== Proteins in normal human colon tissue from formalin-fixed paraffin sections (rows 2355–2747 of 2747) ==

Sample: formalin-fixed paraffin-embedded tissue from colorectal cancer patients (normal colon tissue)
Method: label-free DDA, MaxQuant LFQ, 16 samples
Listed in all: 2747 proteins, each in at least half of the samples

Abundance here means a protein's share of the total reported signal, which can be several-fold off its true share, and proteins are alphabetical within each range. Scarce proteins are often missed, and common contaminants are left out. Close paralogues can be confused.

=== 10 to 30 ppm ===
ABCA8 – ABC-type organic anion transporter ABCA8
ABHD12 – Lysophosphatidylserine lipase ABHD12
ABHD16A – Phosphatidylserine lipase ABHD16A
ACBD3 – Golgi resident protein GCP60
ACOX3 – Peroxisomal acyl-coenzyme A oxidase 3
ADGRE5 – Adhesion G protein-coupled receptor E5
ADPGK – ADP-dependent glucokinase
AIMP2 – Aminoacyl tRNA synthase complex-interacting multifunctional protein 2
AKAP1 – A-kinase anchor protein 1, mitochondrial
ALG1 – Chitobiosyldiphosphodolichol beta-mannosyltransferase
ALG2 – Alpha-1,3/1,6-mannosyltransferase ALG2
ANK1 – Ankyrin-1
ANK2 – Ankyrin 2
AP1S1 – AP-1 complex subunit sigma-1A
APOM – Apolipoprotein M
APOOL – MICOS complex subunit MIC27
ARG1 – Arginase-1
ARHGAP17 – Rho GTPase-activating protein 17
ARHGEF16 – Rho guanine nucleotide exchange factor 16
ARHGEF2 – Rho guanine nucleotide exchange factor 2
ARMC10 – Armadillo repeat-containing protein 10
ARMT1 – Damage-control phosphatase ARMT1
ARPC5L – Actin-related protein 2/3 complex subunit 5-like protein
ARSL – Arylsulfatase L
ATAD1 – Outer mitochondrial transmembrane helix translocase
ATG7 – Ubiquitin-like modifier-activating enzyme ATG7
ATP6V0A1 – V-type proton ATPase 116 kDa subunit a 1
BID – BH3-interacting domain death agonist
BRCC3 – Lys-63-specific deubiquitinase BRCC36
C11orf68 – UPF0696 protein C11orf68
C8A – Complement component C8 alpha chain
C8G – Complement component C8 gamma chain
CAV2 – Caveolin-2
CD55 – Complement decay-accelerating factor
CDK11B/CDK11A – Cyclin-dependent kinase 11B
CEACAM1 – Cell adhesion molecule CEACAM1
CGN – Cingulin
CHORDC1 – Cysteine and histidine-rich domain-containing protein 1
CIAPIN1 – Anamorsin
CKAP5 – Cytoskeleton-associated protein 5
CLMN – Calmin
CNBP – CCHC-type zinc finger nucleic acid binding protein
CNNM4 – Metal transporter CNNM4
CNRIP1 – CB1 cannabinoid receptor-interacting protein 1
COG3 – Conserved oligomeric Golgi complex subunit 3
COMMD3 – COMM domain-containing protein 3
COMTD1 – Catechol O-methyltransferase domain-containing protein 1
COPS8 – COP9 signalosome complex subunit 8
COQ5 – 2-methoxy-6-polyprenyl-1,4-benzoquinol methylase, mitochondrial
COQ6 – Ubiquinone biosynthesis monooxygenase COQ6, mitochondrial
COQ7 – NADPH-dependent 3-demethoxyubiquinone 3-hydroxylase, mitochondrial
CPQ – Carboxypeptidase Q
CPSF1 – Cleavage and polyadenylation specificity factor subunit 1
CSPG4 – Chondroitin sulfate proteoglycan 4
CSTF1 – Cleavage stimulation factor subunit 1
CSTF2 – Cleavage stimulation factor subunit 2
CSTF3 – Cleavage stimulation factor subunit 3
CYBC1 – Cytochrome b-245 chaperone 1
CYP27A1 – Sterol 26-hydroxylase, mitochondrial
DDX18 – ATP-dependent RNA helicase DDX18
DHRS1 – Dehydrogenase/reductase SDR family member 1
DLG1 – Disks large homolog 1
DNAJA2 – DnaJ homolog subfamily A member 2
DOCK7 – Dedicator of cytokinesis protein 7
DPP4 – Dipeptidyl peptidase 4
DSC2 – Desmocollin-2
EIF2B4 – Translation initiation factor eIF2B subunit delta
EPS15 – Epidermal growth factor receptor substrate 15
EPS15L1 – Epidermal growth factor receptor substrate 15-like 1
FCGRT – IgG receptor FcRn large subunit p51
FECH – Ferrochelatase, mitochondrial
FIP1L1 – Pre-mRNA 3'-end-processing factor FIP1
FKBP9 – Peptidyl-prolyl cis-trans isomerase FKBP9
FN3K – Fructosamine-3-kinase
FOLR2 – Folate receptor beta
GBP2 – Guanylate-binding protein 2
GIPC2 – PDZ domain-containing protein GIPC2
GLRX – Glutaredoxin-1
GMFG – Glia maturation factor gamma
GPHN – Gephyrin
GRSF1 – G-rich sequence factor 1
GSDMB – Gasdermin-B
HEPH – Hephaestin
HGS – Hepatocyte growth factor-regulated tyrosine kinase substrate
HSPA12A – Heat shock 70 kDa protein 12A
IGF2BP2 – Insulin-like growth factor 2 mRNA-binding protein 2
IMPA2 – Inositol monophosphatase 2
IPO4 – Importin-4
ISG15 – Ubiquitin-like protein ISG15
JPT2 – Jupiter microtubule associated homolog 2
KYAT3 – Kynurenine--oxoglutarate transaminase 3
LBP – Lipopolysaccharide-binding protein
LRRC57 – Leucine-rich repeat-containing protein 57
LSM3 – U6 snRNA-associated Sm-like protein LSm3
M6PR – Cation-dependent mannose-6-phosphate receptor
MAPK13 – Mitogen-activated protein kinase 13
MBNL1 – Muscleblind-like protein 1
MESD – LRP chaperone MESD
MGMT – Methylated-DNA--protein-cysteine methyltransferase
MIA3 – Transport and Golgi organization protein 1 homolog
MICAL1 – [F-actin]-monooxygenase MICAL1
MMS19 – MMS19 nucleotide excision repair protein homolog
MNDA – Myeloid cell nuclear differentiation antigen
MPDU1 – Mannose-P-dolichol utilization defect 1 protein
MRI1 – Methylthioribose-1-phosphate isomerase
MRPL45 – Large ribosomal subunit protein mL45
MRPL48 – Large ribosomal subunit protein mL48
MRPL49 – Large ribosomal subunit protein mL49
MRPS10 – Small ribosomal subunit protein uS10m
MRPS17 – Small ribosomal subunit protein uS17m
MRPS25 – Small ribosomal subunit protein mS25
MRPS26 – Small ribosomal subunit protein mS26
MRPS30 – Large ribosomal subunit protein mL65
MRPS33 – Small ribosomal subunit protein mS33
MRPS35 – Small ribosomal subunit protein mS35
MUC5B – Mucin-5B
MYBBP1A – Myb-binding protein 1A
MYCBP – c-Myc-binding protein
MYH10 – Myosin-10
MYO18A – Unconventional myosin-XVIIIa
NAA50 – N-alpha-acetyltransferase 50
NADH4 – NADH-ubiquinone oxidoreductase chain 4
NADSYN1 – Glutamine-dependent NAD(+) synthetase
NAGLU – Alpha-N-acetylglucosaminidase
NELFCD – Negative elongation factor C/D
NENF – Neudesin
NT5DC3 – 5'-nucleotidase domain-containing protein 3
NUP54 – Nucleoporin p54
OGA – Protein O-GlcNAcase
OSBPL1A – Oxysterol-binding protein-related protein 1
PANK4 – 4'-phosphopantetheine phosphatase
PDHX – Pyruvate dehydrogenase protein X component, mitochondrial
PDK1 – [Pyruvate dehydrogenase (acetyl-transferring)] kinase isozyme 1, mitochondrial
PDK3 – [Pyruvate dehydrogenase (acetyl-transferring)] kinase isozyme 3, mitochondrial
PEX11B – Peroxisomal membrane protein 11B
PGGT1B – Geranylgeranyl transferase type-1 subunit beta
PIGS – GPI-anchor transamidase component PIGS
PLCD1 – 1-phosphatidylinositol 4,5-bisphosphate phosphodiesterase delta-1
PLEKHO2 – Pleckstrin homology domain-containing family O member 2
PM20D2 – Xaa-Arg dipeptidase
POLD1 – DNA polymerase delta catalytic subunit
PPP4C – Serine/threonine-protein phosphatase 4 catalytic subunit
PRKCD – Protein kinase C delta type
PRPF4 – U4/U6 small nuclear ribonucleoprotein Prp4
PTK2 – Focal adhesion kinase 1
PTPN23 – Tyrosine-protein phosphatase non-receptor type 23
PUDP – Pseudouridine-5'-phosphatase
PYCR1 – Pyrroline-5-carboxylate reductase 1, mitochondrial
Q9UL83 – Myosin-reactive immunoglobulin light chain variable region
QPRT – Nicotinate-nucleotide pyrophosphorylase [carboxylating]
RAB13 – Ras-related protein Rab-13
RBM10 – RNA-binding protein 10
RP2 – Protein XRP2
RPIA – Ribose-5-phosphate isomerase
RPLP1 – Large ribosomal subunit protein P1
RRAGC/RRAGD – Ras-related GTP-binding protein C
SART1 – U4/U6.U5 tri-snRNP-associated protein 1
SATB2 – DNA-binding protein SATB2
SCPEP1 – Retinoid-inducible serine carboxypeptidase
SCRN2 – Secernin-2
SEC24B – Protein transport protein Sec24B
SHPK – Sedoheptulokinase
SKIC3 – Superkiller complex protein 3
SKIC8 – Superkiller complex protein 8
SLC1A5 – Neutral amino acid transporter B(0)
SLC26A2 – Sulfate transporter
SLC27A3 – Long-chain fatty acid transport protein 3
SMARCD2 – SWI/SNF-related matrix-associated actin-dependent regulator of chromatin subfamily D member 2
SNX27 – Sorting nexin-27
SPAG9 – C-Jun-amino-terminal kinase-interacting protein 4
SRPK1 – SRSF protein kinase 1
SSH3 – Protein phosphatase Slingshot homolog 3
STAU1 – Double-stranded RNA-binding protein Staufen homolog 1
STK4 – Serine/threonine-protein kinase 4
STX4 – Syntaxin-4
SUPT5H – Transcription elongation factor SPT5
TBL1XR1 – F-box-like/WD repeat-containing protein TBL1XR1
TFF3 – Trefoil factor 3
THOP1 – Thimet oligopeptidase
TMEM14C – Transmembrane protein 14C
TMEM167A – Protein kish-A
TMOD1 – Tropomodulin-1
TNFAIP8 – Tumor necrosis factor alpha-induced protein 8
TOM1 – Target of Myb1 membrane trafficking protein
TRIOBP – TRIO and F-actin-binding protein
UBAP2L – Ubiquitin-associated protein 2-like
UFSP2 – Ufm1-specific protease 2
VPS35L – VPS35 endosomal protein-sorting factor-like
VPS45 – Vacuolar protein sorting-associated protein 45
VPS51 – Vacuolar protein sorting-associated protein 51 homolog
WASHC4 – WASH complex subunit 4
ZRANB2 – Zinc finger Ran-binding domain-containing protein 2

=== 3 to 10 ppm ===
AARS2 – Alanine--tRNA ligase, mitochondrial
ABCF3 – ATP-binding cassette sub-family F member 3
ABLIM1 – Actin-binding LIM protein 1
ACP2 – Lysosomal acid phosphatase
ACTR10 – Actin-related protein 10
ADRM1 – Proteasomal ubiquitin receptor ADRM1
AEBP1 – Adipocyte enhancer-binding protein 1
AMPD2 – AMP deaminase 2
APOO – MICOS complex subunit MIC26
AQR – RNA helicase aquarius
ARFGEF2 – Brefeldin A-inhibited guanine nucleotide-exchange protein 2
ARHGEF7 – Rho guanine nucleotide exchange factor 7
ARMC1 – Armadillo repeat-containing protein 1
ATL1 – Atlastin-1
ATL2 – Atlastin-2
ATXN10 – Ataxin-10
B2R6W1 – Complement component C7
BCKDHB – 2-oxoisovalerate dehydrogenase subunit beta, mitochondrial
BCL2L13 – Bcl-2-like protein 13
BUD31 – Protein BUD31 homolog
C6 – Complement component C6
CARS2 – Probable cysteine--tRNA ligase, mitochondrial
CD109 – CD109 antigen
CDH13 – Cadherin-13
CLCA4 – Calcium-activated chloride channel regulator 4
CLPX – ATP-dependent clpX-like chaperone, mitochondrial
COG4 – Conserved oligomeric Golgi complex subunit 4
COMMD2 – COMM domain-containing protein 2
COMMD8 – COMM domain-containing protein 8
COMMD9 – COMM domain-containing protein 9
COX15 – Heme A synthase COX15
CRYM – Ketimine reductase mu-crystallin
CTNNBL1 – Beta-catenin-like protein 1
CTSL – Procathepsin L
CUL4B – Cullin-4B
CYP51A1 – Lanosterol 14-alpha demethylase
DDX60 – Probable ATP-dependent RNA helicase DDX60
DERL1 – Derlin-1
DNAJC10 – DnaJ homolog subfamily C member 10
DOCK2 – Dedicator of cytokinesis protein 2
DOP1B – Protein DOP1B
DRAP1 – Dr1-associated corepressor
EGFR – Epidermal growth factor receptor
EIF2B3 – Translation initiation factor eIF2B subunit gamma
EIF2B5 – Translation initiation factor eIF2B subunit epsilon
ELAC2 – Zinc phosphodiesterase ELAC protein 2
ELP3 – Elongator complex protein 3
ENOPH1 – Enolase-phosphatase E1
ENY2 – Transcription and mRNA export factor ENY2
EPS8 – Epidermal growth factor receptor kinase substrate 8
EXOC1 – Exocyst complex component 1
EXOC5 – Exocyst complex component 5
EXOC8 – Exocyst complex component 8
EXOSC4 – Exosome complex component RRP41
FAM3C – Protein FAM3C
FAM98A – Protein FAM98A
FAM98C – Protein FAM98C
FARS2 – Phenylalanine--tRNA ligase, mitochondrial
FKBP10 – Peptidyl-prolyl cis-trans isomerase FKBP10
FRYL – Protein furry homolog-like
GADD45GIP1 – Large ribosomal subunit protein mL64
GALNT2 – Polypeptide N-acetylgalactosaminyltransferase 2
GAPVD1 – GTPase-activating protein and VPS9 domain-containing protein 1
GIMAP1 – GTPase IMAP family member 1
GM2A – Ganglioside GM2 activator
GNL3 – Guanine nucleotide-binding protein-like 3
GOLGA2 – Golgin subfamily A member 2
GOSR1 – Golgi SNAP receptor complex member 1
GSDMD – Gasdermin-D
GTPBP1 – GTP-binding protein 1
GUCY1B1 – Guanylate cyclase soluble subunit beta-1
HCCS – Holocytochrome c-type synthase
HDAC6 – Protein deacetylase HDAC6
HERC4 – Probable E3 ubiquitin-protein ligase HERC4
HPGD – 15-hydroxyprostaglandin dehydrogenase [NAD(+)]
HTRA2 – Serine protease HTRA2, mitochondrial
ICAM1 – Intercellular adhesion molecule 1
IGFALS – Insulin-like growth factor-binding protein complex acid labile subunit
IRF6 – Interferon regulatory factor 6
ITGAM – Integrin alpha-M
ITGB5 – Integrin beta-5
KCMF1 – E3 ubiquitin-protein ligase KCMF1
KCNAB2 – Voltage-gated potassium channel subunit beta-2
KIAA2013 – Uncharacterized protein KIAA2013
LAMA2 – Laminin subunit alpha-2
LARP7 – La-related protein 7
LIG3 – DNA ligase 3
LRRC1 – Leucine-rich repeat-containing protein 1
LSM7 – U6 snRNA-associated Sm-like protein LSm7
MAIP1 – m-AAA protease-interacting protein 1, mitochondrial
MAP2K3 – Dual specificity mitogen-activated protein kinase kinase 3
MAP3K20 – Mitogen-activated protein kinase kinase kinase 20
ME3 – NADP-dependent malic enzyme, mitochondrial
MEP1A – Meprin A subunit alpha
MFF – Mitochondrial fission factor
MINK1 – Misshapen-like kinase 1
MRC2 – C-type mannose receptor 2
MRPL55 – Large ribosomal subunit protein mL55
MSH2 – DNA mismatch repair protein Msh2
MTOR – Serine/threonine-protein kinase mTOR
MX1 – Interferon-induced GTP-binding protein Mx1
NAAA – N-acylethanolamine-hydrolyzing acid amidase
NAT1 – Arylamine N-acetyltransferase 1
NCF1/NCF1B/NCF1C – Neutrophil cytosol factor 1
NCF2 – Neutrophil cytosol factor 2
ND2 – NADH-ubiquinone oxidoreductase chain 2
ND5 – NADH-ubiquinone oxidoreductase chain 5
NDUFAF4 – NADH dehydrogenase [ubiquinone] 1 alpha subcomplex assembly factor 4
NELFB – Negative elongation factor B
NMI – N-myc-interactor
NNMT – Nicotinamide N-methyltransferase
NPEPL1 – Probable aminopeptidase NPEPL1
NRBP1 – Nuclear receptor-binding protein
NSDHL – Sterol-4-alpha-carboxylate 3-dehydrogenase, decarboxylating
NUBP2 – Cytosolic Fe-S cluster assembly factor NUBP2
NUBPL – Iron-sulfur cluster transfer protein NUBPL
NUDT16 – U8 snoRNA-decapping enzyme
NUP85 – Nuclear pore complex protein Nup85
OLFM4 – Olfactomedin-4
OSGEP – tRNA N6-adenosine threonylcarbamoyltransferase
PCID2 – PCI domain-containing protein 2
PDPR – Pyruvate dehydrogenase phosphatase regulatory subunit, mitochondrial
PGM2L1 – Glucose 1,6-bisphosphate synthase
PGP – Glycerol-3-phosphate phosphatase
PIK3R1 – Phosphatidylinositol 3-kinase regulatory subunit alpha
PLEKHA6 – Pleckstrin homology domain-containing family A member 6
PLOD1 – Procollagen-lysine,2-oxoglutarate 5-dioxygenase 1
PLSCR1 – Phospholipid scramblase 1
POLR1C – DNA-directed RNA polymerases I and III subunit RPAC1
PON1 – Serum paraoxonase/arylesterase 1
PPIE – Peptidyl-prolyl cis-trans isomerase E
PPM1B – Protein phosphatase 1B
PPP2R5C – Serine/threonine-protein phosphatase 2A 56 kDa regulatory subunit gamma isoform
PPP4R3A – Serine/threonine-protein phosphatase 4 regulatory subunit 3A
PRP4K – Serine/threonine-protein kinase PRP4 homolog
PSMD10 – 26S proteasome non-ATPase regulatory subunit 10
PSMG1 – Proteasome assembly chaperone 1
PTBP3 – Polypyrimidine tract-binding protein 3
PTGR2 – Prostaglandin reductase 2
Q59G10 – formyltetrahydrofolate dehydrogenase
RAB22A – Ras-related protein Rab-22A
RAB35 – Ras-related protein Rab-35
RBM17 – Splicing factor 45
RBPMS – RNA-binding protein with multiple splicing
RFTN1 – Raftlin
RIC8A – Chaperone Ric-8A
RMDN2 – Regulator of microtubule dynamics protein 2
RMDN3 – Regulator of microtubule dynamics protein 3
RPF2 – Ribosome production factor 2 homolog
RUFY1 – RUN and FYVE domain-containing protein 1
SDR39U1 – Epimerase family protein SDR39U1
SDSL – Serine dehydratase-like
SEC61G – Protein transport protein Sec61 subunit gamma
SELENOM – Selenoprotein M
SEPHS2 – Selenide, water dikinase 2
SGTA – Small glutamine-rich tetratricopeptide repeat-containing protein alpha
SHC1 – SHC-transforming protein 1
SIN3A – Paired amphipathic helix protein Sin3a
SIRT5 – NAD-dependent protein deacylase sirtuin-5, mitochondrial
SLFN5 – Schlafen family member 5
SMARCC1 – SWI/SNF complex subunit SMARCC1
SNTB1 – Beta-1-syntrophin
SNX4 – Sorting nexin-4
STAG2 – Cohesin subunit SA-2
STING1 – Stimulator of interferon genes protein
STK38L – Serine/threonine-protein kinase 38-like
STRBP – Spermatid perinuclear RNA-binding protein
SUN1 – SUN domain-containing protein 1
TARS2 – Threonine--tRNA ligase, mitochondrial
TBCE – Tubulin-specific chaperone E
TFCP2 – Alpha-globin transcription factor CP2
THOC2 – THO complex subunit 2
THOC6 – THO complex subunit 6
TJP1 – Tight junction protein 1
TMEM126A – Transmembrane protein 126A
TMX3 – Protein disulfide-isomerase TMX3
TNPO2 – Transportin-2
TOMM7 – Mitochondrial import receptor subunit TOM7 homolog
TOR4A – Torsin-4A
TRA2A – Transformer-2 protein homolog alpha
TRAPPC3 – Trafficking protein particle complex subunit 3
TRIM2 – Tripartite motif-containing protein 2
TRIP10 – Cdc42-interacting protein 4
TRIP12 – E3 ubiquitin-protein ligase TRIP12
UBA3 – NEDD8-activating enzyme E1 catalytic subunit
UBE4A – Ubiquitin conjugation factor E4 A
USP15 – Ubiquitin carboxyl-terminal hydrolase 15
USP39 – Ubiquitin carboxyl-terminal hydrolase 39
VAV2 – Guanine nucleotide exchange factor VAV2
VKORC1L1 – Vitamin K epoxide reductase complex subunit 1-like protein 1
VPS16 – Vacuolar protein sorting-associated protein 16 homolog
WDR11 – WD repeat-containing protein 11
WDR77 – Methylosome protein WDR77
WFS1 – Wolframin
XPO5 – Exportin-5
XPOT – Exportin-T
YARS2 – Tyrosine--tRNA ligase, mitochondrial
ZW10 – Centromere/kinetochore protein zw10 homolog
ZZEF1 – Zinc finger ZZ-type and EF-hand domain-containing protein 1

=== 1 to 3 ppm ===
INTS3 – Integrator complex subunit 3

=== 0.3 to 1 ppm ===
AKAP8 – A-kinase anchor protein 8